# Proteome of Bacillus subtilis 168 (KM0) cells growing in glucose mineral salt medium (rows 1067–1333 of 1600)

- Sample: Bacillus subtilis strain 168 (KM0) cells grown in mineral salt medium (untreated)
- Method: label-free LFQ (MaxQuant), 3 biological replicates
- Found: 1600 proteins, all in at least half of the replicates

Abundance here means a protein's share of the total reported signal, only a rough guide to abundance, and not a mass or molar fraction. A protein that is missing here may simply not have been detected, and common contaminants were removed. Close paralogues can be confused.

Gene,Description,Share (ppm),Found in
crh,HPr-like protein Crh,53,3/3
hfq,RNA-binding protein Hfq,53,3/3
ykoF,Putative HMP/thiamine-binding protein YkoF,53,3/3
galT,Galactose-1-phosphate uridylyltransferase,53,3/3
ydbB,Uncharacterized protein YdbB,53,3/3
ypzJ,Uncharacterized protein YpzJ,53,3/3
yeaC,Uncharacterized protein YeaC,52,3/3
ispF,"2-C-methyl-D-erythritol 2,4-cyclodiphosphate synthase",52,3/3
trpB,Tryptophan synthase beta chain,52,3/3
yueD,Benzil reductase ((S)-benzoin forming),52,3/3
sbcC,Nuclease SbcCD subunit C,52,3/3
rsiX,Anti-sigma-X factor RsiX,52,3/3
kapB,Kinase-associated lipoprotein B,51,3/3
sul,Dihydropteroate synthase,51,3/3
ydiF,Putative ATP-binding protein YdiF,50,3/3
trhP2,tRNA hydroxylation protein P2,50,3/3
yncF,Deoxyuridine 5'-triphosphate nucleotidohydrolase YncF,50,3/3
ccpN,Transcriptional repressor CcpN,50,3/3
tsaB,tRNA threonylcarbamoyladenosine biosynthesis protein TsaB,50,3/3
ykuM,Uncharacterized HTH-type transcriptional regulator YkuM,50,3/3
bsaA,Glutathione peroxidase homolog BsaA,50,3/3
ydbM,Putative acyl-CoA dehydrogenase YdbM,50,3/3
ydjO,Uncharacterized protein YdjO,49,3/3
yxbB,Uncharacterized protein YxbB,49,3/3
fliS,Flagellar secretion chaperone FliS,49,3/3
ohrA,Organic hydroperoxide resistance protein OhrA,49,3/3
tsaD,tRNA N6-adenosine threonylcarbamoyltransferase,49,3/3
ykfD,Putative oligopeptide transport ATP-binding protein YkfD,49,3/3
sftA,DNA translocase SftA,49,3/3
opuCB,Glycine betaine/carnitine/choline transport system permease protein OpuCB,49,3/3
prpC,Protein phosphatase PrpC,49,3/3
xseA,Exodeoxyribonuclease 7 large subunit,49,3/3
ccdB,Protein CcdB,48,3/3
yusU,Uncharacterized protein YusU,48,3/3
ppsC,Plipastatin synthase subunit C,47,3/3
recJ,Single-stranded-DNA-specific exonuclease RecJ,47,3/3
rapA,Response regulator aspartate phosphatase A,47,3/3
oppC,Oligopeptide transport system permease protein OppC,47,3/3
dppE,Dipeptide-binding protein DppE,46,3/3
yknZ,Uncharacterized ABC transporter permease YknZ,46,3/3
ytcJ,Putative amidohydrolase YtcJ,46,3/3
yrdC,Uncharacterized isochorismatase family protein YrdC,46,3/3
dhbA,"2,3-dihydro-2,3-dihydroxybenzoate dehydrogenase",46,3/3
ytoI,Uncharacterized protein YtoI,46,3/3
ywbO,Uncharacterized protein YwbO,46,3/3
maf,dTTP/UTP pyrophosphatase,46,3/3
iolA,Malonate-semialdehyde dehydrogenase,46,3/3
yvrO,Uncharacterized ABC transporter ATP-binding protein YvrO,46,3/3
citA,Citrate synthase 1,46,3/3
yxiG,Uncharacterized protein YxiG,45,3/3
pksN,Polyketide synthase PksN,45,3/3
rlmCD,23S rRNA (uracil-C(5))-methyltransferase RlmCD,45,3/3
pheA,Prephenate dehydratase,45,3/3
ypcP,5'-3' exonuclease,45,3/3
ywbD,Putative ribosomal RNA large subunit methyltransferase YwbD,45,3/3
ywpJ,Phosphatase YwpJ,45,3/3
pbuX,Xanthine permease,45,3/3
ybdO,Uncharacterized protein YbdO,45,3/3
addB,ATP-dependent helicase/deoxyribonuclease subunit B,45,3/3
yhbE,Uncharacterized protein YhbE,44,3/3
ypvA,Probable ATP-dependent helicase YpvA,44,3/3
uppS,Isoprenyl transferase,44,3/3
yojN,Uncharacterized protein YojN,44,3/3
ycsA,Probable tartrate dehydrogenase/decarboxylase,43,3/3
yydC,Uncharacterized protein YydC,43,3/3
yitI,Uncharacterized N-acetyltransferase YitI,43,3/3
yrkL,Uncharacterized NAD(P)H oxidoreductase YrkL,43,3/3
yutE,Putative RNase YutE,43,3/3
rex,Redox-sensing transcriptional repressor Rex,43,3/3
smc,Chromosome partition protein Smc,42,3/3
msrA,Peptide methionine sulfoxide reductase MsrA,42,3/3
comGA,Competence protein ComGA,42,3/3
bshA,N-acetyl-alpha-D-glucosaminyl L-malate synthase,42,3/3
rsmI,Ribosomal RNA small subunit methyltransferase I,42,3/3
yitL,Uncharacterized protein YitL,42,3/3
yobM,Uncharacterized protein YobM,42,3/3
spx,Global transcriptional regulator Spx,42,3/3
gbsB,Choline dehydrogenase,42,3/3
ywiB,Uncharacterized beta-barrel protein YwiB,42,3/3
mntR,HTH-type transcriptional regulator MntR,41,3/3
ylqB,Uncharacterized protein YlqB,41,3/3
yodJ,Putative carboxypeptidase YodJ,41,3/3
nsrR,HTH-type transcriptional regulator NsrR,41,3/3
ftsE,Cell division ATP-binding protein FtsE,41,3/3
trpC,Indole-3-glycerol phosphate synthase,41,3/3
ppsD,Plipastatin synthase subunit D,41,3/3
ydbS,UPF0699 transmembrane protein YdbS,41,3/3
yxiE,Universal stress protein YxiE,41,3/3
sdaAB,"Probable L-serine dehydratase, beta chain",41,3/3
yqgV,UPF0045 protein YqgV,41,2/3
ywjG,Uncharacterized protein YwjG,41,3/3
htrB,Serine protease Do-like HtrB,40,3/3
ylmD,Purine nucleoside phosphorylase YlmD,40,3/3
ysmA,Uncharacterized protein YsmA,40,3/3
gspA,General stress protein A,40,3/3
yfmL,Probable ATP-dependent RNA helicase YfmL,40,3/3
ureC,Urease subunit alpha,39,3/3
yccF,Uncharacterized protein YccF,39,3/3
ypbS,Uncharacterized protein YpbS,39,2/3
yrpB,Probable nitronate monooxygenase,39,3/3
trmD,tRNA (guanine-N(1)-)-methyltransferase,39,3/3
yrrB,TPR repeat-containing protein YrrB,39,3/3
ypmA,Uncharacterized protein YpmA,39,3/3
nfrA2,FMN reductase [NAD(P)H],39,3/3
ysdB,Sigma-w pathway protein YsdB,39,3/3
ybfK,Carboxylesterase YbfK,39,2/3
pdaC,Peptidoglycan-N-acetylmuramic acid deacetylase PdaC,39,3/3
pgsA,CDP-diacylglycerol--glycerol-3-phosphate 3-phosphatidyltransferase,39,3/3
ygxB,Uncharacterized protein YgxB,39,3/3
glnR,HTH-type transcriptional regulator GlnR,39,3/3
ydeO,UPF0750 membrane protein YdeO,38,3/3
sunS,SPbeta prophage-derived glycosyltransferase SunS,38,3/3
yjbK,Putative triphosphatase YjbK,38,3/3
mutS,DNA mismatch repair protein MutS,38,3/3
tagG,Teichoic acid translocation permease protein TagG,38,3/3
speA,Arginine decarboxylase,38,3/3
rnhC,Ribonuclease HIII,38,3/3
yoaF,Uncharacterized protein YoaF,38,3/3
yclP,Petrobactin import ATP-binding protein YclP,37,3/3
truB,tRNA pseudouridine synthase B,37,3/3
yvdD,LOG family protein YvdD,37,2/3
sdpA,Sporulation-delaying protein SdpA,37,3/3
ymcA,Uncharacterized protein YmcA,37,3/3
yurJ,Uncharacterized ABC transporter ATP-binding protein YurJ,37,3/3
rsbU,Phosphoserine phosphatase RsbU,36,3/3
ykrK,Uncharacterized protein YkrK,36,3/3
yjiC,NDP-glycosyltransferase YjiC,36,3/3
yslB,Uncharacterized protein YslB,36,3/3
yvcI,Uncharacterized Nudix hydrolase YvcI,36,3/3
dapF,Diaminopimelate epimerase,36,3/3
mltG,Endolytic murein transglycosylase,36,3/3
pabA,Aminodeoxychorismate/anthranilate synthase component 2,36,3/3
yqiG,Probable NADH-dependent flavin oxidoreductase YqiG,36,3/3
htrA,Serine protease Do-like HtrA,36,3/3
yuaI,Uncharacterized N-acetyltransferase YuaI,36,3/3
yjcF,Uncharacterized N-acetyltransferase YjcF,36,3/3
rsgA,Small ribosomal subunit biogenesis GTPase RsgA,36,3/3
tmk,Thymidylate kinase,36,3/3
fra,Intracellular iron chaperone frataxin,36,3/3
rsmE,Ribosomal RNA small subunit methyltransferase E,36,3/3
coaX,Type III pantothenate kinase,35,3/3
nfeD1,Membrane protein NfeD1b,35,3/3
yacL,Uncharacterized PIN and TRAM-domain containing protein YacL,35,3/3
yurK,Uncharacterized HTH-type transcriptional regulator YurK,35,3/3
murQ,N-acetylmuramic acid 6-phosphate etherase,35,3/3
csrA,Translational regulator CsrA,35,3/3
mntB,Manganese transport system ATP-binding protein MntB,35,3/3
exuR,Probable HTH-type transcriptional repressor ExuR,35,3/3
alr1,Alanine racemase 1,35,3/3
sunT,SPbeta prophage-derived sublancin-168-processing and transport ATP-binding protein SunT,35,3/3
iolR,HTH-type transcriptional regulator IolR,35,3/3
ribD,Riboflavin biosynthesis protein RibD,35,3/3
addA,ATP-dependent helicase/nuclease subunit A,35,3/3
ecsB,Protein EcsB,35,3/3
yjbM,GTP pyrophosphokinase YjbM,34,3/3
hxlA,3-hexulose-6-phosphate synthase,34,3/3
ydjN,Uncharacterized protein YdjN,34,3/3
yvaQ,Putative sensory transducer protein YvaQ,34,3/3
metP,Methionine import system permease protein MetP,34,3/3
lipL,Octanoyl-[GcvH]:protein N-octanoyltransferase,34,3/3
folK,2-amino-4-hydroxy-6-hydroxymethyldihydropteridine pyrophosphokinase,34,3/3
fabZ,3-hydroxyacyl-[acyl-carrier-protein] dehydratase FabZ,33,2/3
acoL,Dihydrolipoyl dehydrogenase,33,3/3
yjbL,UPF0738 protein YjbL,33,3/3
albC,Putative ABC transporter ATP-binding protein AlbC,33,3/3
fliH,Probable flagellar assembly protein FliH,33,3/3
resE,Sensor histidine kinase ResE,33,3/3
ydfG,Uncharacterized protein YdfG,33,3/3
rocG,Catabolic NAD-specific glutamate dehydrogenase RocG,33,3/3
rpmF,Large ribosomal subunit protein bL32,33,2/3
alsT,Amino-acid carrier protein AlsT,33,3/3
ysnB,Probable metallophosphoesterase YsnB,33,3/3
ytnP,Probable quorum-quenching lactonase YtnP,33,3/3
cdaR,CdaA regulatory protein CdaR,32,3/3
bacF,Transaminase BacF,32,3/3
yueB,ESX secretion system protein YueB,32,3/3
ydbD,Manganese catalase,32,3/3
rsiW,Anti-sigma-W factor RsiW,32,3/3
sigW,ECF RNA polymerase sigma factor SigW,32,3/3
ydbT,UPF0699 transmembrane protein YdbT,32,3/3
rocE,Amino-acid permease RocE,32,3/3
besA,Ferri-bacillibactin esterase BesA,32,3/3
rsbX,Phosphoserine phosphatase RsbX,31,3/3
yrhE,Putative formate dehydrogenase YrhE,31,3/3
fadB,Probable enoyl-CoA hydratase,31,3/3
yubA,Putative transport protein YubA,31,3/3
yrrK,Putative pre-16S rRNA nuclease,31,3/3
yjcN,Uncharacterized protein YjcN,31,3/3
yflK,Uncharacterized protein YflK,31,3/3
folC,Dihydrofolate synthase/folylpolyglutamate synthase,31,3/3
yqkA,UPF0157 protein YqkA,30,3/3
xre,HTH-type transcriptional regulator Xre,30,3/3
rpmGB,Large ribosomal subunit protein bL33B,30,3/3
yokJ,Immunity protein YokJ,30,3/3
qcrA,Menaquinol:cytochrome c reductase iron-sulfur subunit,30,3/3
yjgC,Probable oxidoreductase YjgC,30,3/3
kimA,Potassium transporter KimA,30,3/3
pdhI,Pyruvate dehydrogenase inhibitor,30,3/3
yvrE,Putative sugar lactone lactonase YvrE,30,3/3
yheB,UPF0754 membrane protein YheB,30,3/3
xylR,Xylose repressor,30,3/3
yydF,Putative exported peptide YydF,30,3/3
pksC,Polyketide biosynthesis malonyl CoA-acyl carrier protein transacylase PksC,29,3/3
oppF,Oligopeptide transport ATP-binding protein OppF,29,3/3
ypmS,Uncharacterized protein YpmS,29,3/3
msmX,Oligosaccharides import ATP-binding protein MsmX,29,3/3
yuxO,Putative esterase ComA2,29,3/3
ydiR,Type II restriction enzyme BsuMI component YdiR,29,3/3
yktA,UPF0223 protein YktA,29,3/3
cysE,Serine acetyltransferase,29,3/3
sbcD,Nuclease SbcCD subunit D,29,3/3
yitS,DegV domain-containing protein YitS,29,3/3
dinG,3'-5' exonuclease DinG,28,3/3
pxpB,5-oxoprolinase subunit B,28,3/3
yonI,SPbeta prophage-derived uncharacterized protein YonI,28,3/3
cutJ,Copper transport protein CutJ,28,3/3
bceA,Bacitracin export ATP-binding protein BceA,28,3/3
racX,Broad specificity amino-acid racemase RacX,28,3/3
comK,Competence transcription factor,28,3/3
ytlQ,Uncharacterized protein YtlQ,28,3/3
udk,Uridine kinase,28,3/3
yojK,Uncharacterized UDP-glucosyltransferase YojK,28,3/3
flgM,Negative regulator of flagellin synthesis,27,3/3
ythP,Uncharacterized ABC transporter ATP-binding protein YthP,27,3/3
ruvA,Holliday junction branch migration complex subunit RuvA,27,3/3
skfC,Sporulation-killing factor biosynthesis protein SkfC,27,3/3
pel,Pectate lyase,27,3/3
yurR,Uncharacterized oxidoreductase YurR,26,3/3
pbuG,Guanine/hypoxanthine permease PbuG,26,3/3
yqzD,Uncharacterized protein YqzD,26,2/3
ykqA,Putative gamma-glutamylcyclotransferase YkqA,26,3/3
comN,Post-transcriptional regulator ComN,26,2/3
immR,HTH-type transcriptional regulator ImmR,26,3/3
proI,Pyrroline-5-carboxylate reductase 2,26,3/3
yjqA,Uncharacterized protein YjqA,26,3/3
hisK,Histidinol-phosphatase,26,3/3
thiI,Probable tRNA sulfurtransferase,26,3/3
yjdA,Uncharacterized oxidoreductase YjdA,25,3/3
moaB,Molybdenum cofactor biosynthesis protein B,25,3/3
smpB,SsrA-binding protein,25,3/3
ylxR,Uncharacterized protein YlxR,25,3/3
ytzB,Uncharacterized protein YtzB,25,2/3
etfA,Electron transfer flavoprotein subunit alpha,25,2/3
yckB,Probable ABC transporter extracellular-binding protein YckB,25,3/3
ylqG,Uncharacterized protein YlqG,25,3/3
mneP,Manganese efflux system protein MneP,25,2/3
ydhE,Uncharacterized UDP-glucosyltransferase YdhE,25,3/3
yurT,Uncharacterized protein YurT,25,2/3
ywqG,Uncharacterized protein YwqG,25,3/3
ndoAI,Antitoxin EndoAI,25,3/3
nrgB,Nitrogen regulatory PII-like protein,25,3/3
yjcP,Uncharacterized protein YjcP,24,2/3
ppsE,Plipastatin synthase subunit E,24,3/3
fabHB,Beta-ketoacyl-[acyl-carrier-protein] synthase III 2,24,3/3
ynzC,UPF0291 protein YnzC,24,2/3
ywpF,Uncharacterized protein YwpF,24,3/3
aadK,Aminoglycoside 6-adenylyltransferase,24,3/3
yfmK,Uncharacterized N-acetyltransferase YfmK,24,3/3
sigD,RNA polymerase sigma-D factor,24,3/3
ctaC,Cytochrome c oxidase subunit 2,24,3/3
yqjZ,Uncharacterized protein YqjZ,24,3/3
yesJ,Uncharacterized N-acetyltransferase YesJ,24,3/3
yetH,Uncharacterized protein YetH,24,3/3
tenI,Thiazole tautomerase,24,3/3
ribC,Bifunctional riboflavin kinase/FMN adenylyltransferase,23,3/3
yxeN,Probable amino-acid permease protein YxeN,23,3/3
etfB,Electron transfer flavoprotein subunit beta,23,3/3